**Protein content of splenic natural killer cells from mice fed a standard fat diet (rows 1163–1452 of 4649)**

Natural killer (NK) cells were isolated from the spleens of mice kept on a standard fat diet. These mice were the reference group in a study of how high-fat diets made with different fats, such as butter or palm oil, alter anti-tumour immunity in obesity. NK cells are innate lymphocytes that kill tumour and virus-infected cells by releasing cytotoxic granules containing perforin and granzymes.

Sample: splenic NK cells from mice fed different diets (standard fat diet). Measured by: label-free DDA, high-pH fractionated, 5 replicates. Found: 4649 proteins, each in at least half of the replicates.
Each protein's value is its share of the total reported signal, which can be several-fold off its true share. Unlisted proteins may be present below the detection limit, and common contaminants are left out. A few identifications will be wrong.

rank	gene	amount (ppm)	detected_in
1163	Spout1	64	5/5
1164	Aip	64	5/5
1165	Camk2g	64	5/5
1166	Mtch2	64	4/5
1167	Niban1	64	5/5
1168	Rab8b	64	5/5
1169	Asl	63	5/5
1170	Tmbim6	63	5/5
1171	Tomm34	63	5/5
1172	Cox5a	63	5/5
1173	Dis3	63	5/5
1174	Atp13a1	63	5/5
1175	Ppp1r9b	63	5/5
1176	Ybx3	63	5/5
1177	Cbl	63	5/5
1178	Gbp3	63	5/5
1179	Cstb	62	5/5
1180	Snu13	62	5/5
1181	Ppp1cb	62	5/5
1182	Apex1	62	4/5
1183	Lman2	62	5/5
1184	Lrrc59	62	5/5
1185	Metap2	62	5/5
1186	Snrpf	62	5/5
1187	Eml2	62	5/5
1188	Gpd1l	62	5/5
1189	Lamp1	61	5/5
1190	Wdr82	61	5/5
1191	Gstm1	61	5/5
1192	Ogt	61	5/5
1193	Ptpn11	61	5/5
1194	Pcnp	61	5/5
1195	Stag2	61	5/5
1196	Sash3	61	5/5
1197	Prp4k	60	5/5
1198	Nxf1	60	5/5
1199	Mrto4	60	5/5
1200	Dhrs7	60	5/5
1201	Atrx	60	5/5
1202	Lsm14a	59	5/5
1203	Vwa5a	59	5/5
1204	Asrgl1	59	5/5
1205	Tacc3	59	5/5
1206	Reep5	59	5/5
1207	Mydgf	59	5/5
1208	Psmb6	59	5/5
1209	Pepd	59	5/5
1210	Farsa	59	5/5
1211	Apobr	59	5/5
1212	Ctsa	59	5/5
1213	Polr2e	58	5/5
1214	Qdpr	58	5/5
1215	Itpa	58	5/5
1216	Thyn1	58	5/5
1217	Igf2r	58	5/5
1218	Scamp3	58	5/5
1219	Nup214	58	5/5
1220	Sdhb	58	5/5
1221	Galk2	58	5/5
1222	Wdr5	58	5/5
1223	Atp6v1a	58	5/5
1224	Sec11a	57	5/5
1225	Nrdc	57	5/5
1226	Rtn3	57	5/5
1227	Adk	57	5/5
1228	Lsm2	57	5/5
1229	Stt3a	57	5/5
1230	Acad9	57	5/5
1231	Acsl4	57	5/5
1232	Arf6	57	5/5
1233	Ndufa4	57	5/5
1234	Hk2	57	5/5
1235	Chmp2a	57	5/5
1236	Def6	57	5/5
1237	Npepl1	57	5/5
1238	Cyb5b	57	5/5
1239	Ttr	57	5/5
1240	Nqo2	56	5/5
1241	Pkn1	56	5/5
1242	Ppp2r5a	56	5/5
1243	Nae1	56	4/5
1244	Nup155	56	5/5
1245	G3bp2	56	5/5
1246	Lsm6	56	5/5
1247	Tsn	56	5/5
1248	Aldh3a2	55	5/5
1249	Vps36	55	5/5
1250	Nhp2	55	5/5
1251	Sytl2	55	5/5
1252	Ap1g1	55	4/5
1253	Ttc39b	55	5/5
1254	Iars2	55	5/5
1255	Cobll1	55	5/5
1256	Pes1	55	5/5
1257	Prkcq	55	4/5
1258	Nfkb2	55	5/5
1259	Nup107	54	5/5
1260	Cpsf1	54	5/5
1261	Gyg1	54	5/5
1262	Snx18	54	5/5
1263	Rab18	54	5/5
1264	Twf1	54	5/5
1265	Hspa14	54	5/5
1266	H1-0	54	5/5
1267	Sympk	54	5/5
1268	Eefsec	54	5/5
1269	Ppp4r3a	54	5/5
1270	Taok3	54	5/5
1271	Drg2	54	5/5
1272	Ogfr	54	5/5
1273	Xrcc6	54	5/5
1274	Msra	54	5/5
1275	Psmd9	54	5/5
1276	Psmb9	54	5/5
1277	Pip4k2b	53	5/5
1278	Arhgap17	53	5/5
1279	Edf1	53	5/5
1280	Rbm26	53	5/5
1281	Bax	53	5/5
1282	Gtf2f1	53	5/5
1283	Oxct1	53	5/5
1284	Plrg1	53	4/5
1285	Cnot3	52	5/5
1286	Rnf40	52	5/5
1287	Plpbp	52	5/5
1288	Ermp1	52	5/5
1289	Gpr171	52	5/5
1290	Ak3	52	5/5
1291	Tjp2	52	5/5
1292	Rnf20	52	5/5
1293	Dnttip2	52	5/5
1294	Cops5	52	4/5
1295	Pnkp	52	5/5
1296	Cmtr1	52	5/5
1297	Thop1	52	5/5
1298	Prkag1	52	5/5
1299	Myg1	52	5/5
1300	Agfg1	51	5/5
1301	Gfus	51	5/5
1302	Tecr	51	5/5
1303	Nmt1	51	5/5
1304	Csnk2b	51	5/5
1305	Ap3d1	51	5/5
1306	Ythdf2	51	4/5
1307	Fdxr	51	5/5
1308	Mob1a	51	5/5
1309	Rcc1	51	5/5
1310	Klra8	51	5/5
1311	Rnpep	51	5/5
1312	RtcA	51	5/5
1313	Eif3m	51	5/5
1314	Ppp3ca	51	5/5
1315	Eif3k	50	4/5
1316	Akap8	50	5/5
1317	Cops2	50	5/5
1318	Chmp4b	50	5/5
1319	Zmpste24	50	5/5
1320	Tle3	50	5/5
1321	Vps26b	50	5/5
1322	Pdcd10	50	5/5
1323	Emd	50	5/5
1324	Pxn	50	5/5
1325	Flot1	50	5/5
1326	Pdcd11	50	5/5
1327	Manba	49	5/5
1328	Cherp	49	5/5
1329	Supt6h	49	5/5
1330	Rprd1b	49	5/5
1331	Echs1	49	5/5
1332	Gns	49	5/5
1333	Ablim1	49	5/5
1334	Aldh2	49	5/5
1335	M6pr	49	4/5
1336	Hsd17b4	49	5/5
1337	Luc7l3	49	5/5
1338	Q6PIU9	48	5/5
1339	Ap2a2	48	5/5
1340	Psmd10	48	5/5
1341	Rras2	48	5/5
1342	Dazap1	48	5/5
1343	Tbx21	48	5/5
1344	Lypla2	48	5/5
1345	Ube2k	48	5/5
1346	Ehd4	48	5/5
1347	Atp1b1	48	5/5
1348	Ndufs4	48	5/5
1349	Rab35	48	5/5
1350	Prpf31	48	5/5
1351	Drg1	47	5/5
1352	Ociad1	47	5/5
1353	Vrk1	47	5/5
1354	Zranb2	47	5/5
1355	Ppa2	47	5/5
1356	Sema4d	47	5/5
1357	Stxbp2	47	5/5
1358	Arhgef7	47	5/5
1359	Ecpas	47	5/5
1360	Snrpg	47	4/5
1361	Nampt	47	5/5
1362	Wdr44	47	5/5
1363	Plekho2	47	5/5
1364	Map2k3	47	4/5
1365	Arhgap30	47	5/5
1366	Prkaa1	47	5/5
1367	Rtf1	47	5/5
1368	Atp1b3	47	4/5
1369	Ykt6	47	5/5
1370	Gramd4	47	5/5
1371	Cpt1a	46	4/5
1372	Cds2	46	4/5
1373	Aco1	46	5/5
1374	Psmd5	46	5/5
1375	Tmem109	46	4/5
1376	Prpf4	46	5/5
1377	Tmed2	46	4/5
1378	Crkl	46	5/5
1379	Scly	46	5/5
1380	Znf638	46	5/5
1381	Nutf2	46	5/5
1382	Xpo7	46	5/5
1383	Sypl1	46	5/5
1384	Cnp	46	5/5
1385	Cstf2	46	5/5
1386	Acbd3	46	5/5
1387	Decr1	46	5/5
1388	Chmp1a	46	5/5
1389	Mogs	46	5/5
1390	Fxr1	46	5/5
1391	Lyst	45	4/5
1392	Far1	45	5/5
1393	Selenoh	45	4/5
1394	Sipa1	45	5/5
1395	Cul5	45	5/5
1396	Prpsap1	45	5/5
1397	Rnps1	45	5/5
1398	Herc4	45	5/5
1399	Timm44	45	5/5
1400	Gtf2i	45	5/5
1401	Skp1	45	5/5
1402	Napa	45	5/5
1403	Csprs	45	4/5
1404	Raver1	45	4/5
1405	Epb41l2	45	5/5
1406	Spr	45	5/5
1407	Prpf38a	44	5/5
1408	Fip1l1	44	5/5
1409	Nipsnap3b	44	5/5
1410	Rbm27	44	5/5
1411	Galk1	44	4/5
1412	Pdcd6	44	5/5
1413	Rbpj	44	5/5
1414	Mesd	44	4/5
1415	Larp7	44	5/5
1416	Nup133	44	5/5
1417	Thoc2	44	5/5
1418	Nfyc	43	5/5
1419	Dnajc2	43	4/5
1420	Mfap1b/Mfap1a	43	5/5
1421	Cert1	43	5/5
1422	Vrk3	43	5/5
1423	Htatsf1	43	5/5
1424	Cpsf2	43	5/5
1425	Mki67	43	4/5
1426	Wdr12	43	5/5
1427	Pdcl3	43	4/5
1428	Copg2	43	5/5
1429	Arl6ip5	43	4/5
1430	Tbl1xr1	43	5/5
1431	Srp14	43	5/5
1432	Slamf7	43	5/5
1433	Ttn	43	4/5
1434	Ganc	42	5/5
1435	Gapvd1	42	5/5
1436	Unc45a	42	5/5
1437	Rab5b	42	5/5
1438	Pml	42	5/5
1439	Dpf2	42	5/5
1440	Xrcc5	42	5/5
1441	Dnajb1	42	5/5
1442	Gnaq	42	5/5
1443	Rnf114	42	5/5
1444	Atad3a	42	5/5
1445	Smarcb1	42	5/5
1446	Aqr	42	5/5
1447	Tfrc	42	4/5
1448	Phf5a	42	5/5
1449	Adprs	42	5/5
1450	Itpr3	42	4/5
1451	Cpsf3	42	5/5
1452	Ufm1	41	5/5